**Protein DSE1 (DSE1) in Saccharomyces cerevisiae**

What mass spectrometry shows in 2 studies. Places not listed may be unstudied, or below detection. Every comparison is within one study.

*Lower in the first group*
- chromatin fraction of alpha-factor G1-arrested Saccharomyces cerevisiae cells; Zeocin vs untreated, in wild-type cells: 1.5-fold (n=3)

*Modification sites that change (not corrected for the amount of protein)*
- S48 phosphorylation (P40077): Saccharomyces cerevisiae wild-type cells grown in synthetic dextrose complete medium; nitrogen starvation vs exponential growth, wild type: 5.1-fold lower (n=6)
- S52 phosphorylation (P40077): Saccharomyces cerevisiae wild-type cells grown in synthetic dextrose complete medium; nitrogen starvation vs exponential growth, wild type: 4.3-fold lower (n=6)